**Schizosaccharomyces pombe Protein phosphatase 2C homolog 3 (ptc3) [Q09173]**

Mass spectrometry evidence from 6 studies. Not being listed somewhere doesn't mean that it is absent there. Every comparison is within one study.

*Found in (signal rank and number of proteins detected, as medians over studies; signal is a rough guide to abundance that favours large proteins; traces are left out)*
cultured cells	rank 350 of 1800 (4 studies, 250 to 580)

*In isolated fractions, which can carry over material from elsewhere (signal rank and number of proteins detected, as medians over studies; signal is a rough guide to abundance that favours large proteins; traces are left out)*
cultured cells, culture medium	rank 410 of 2800 (1 study)

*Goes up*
culture medium of Schizosaccharomyces pombe cells grown in defined synthetic medium for 12 h | phosphate starvation for 12 h vs phosphate-replete medium | 1.8-fold (n=3)

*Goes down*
Schizosaccharomyces pombe whole-cell lysates | phosphate-free medium for 24 h vs before starvation | 1.6-fold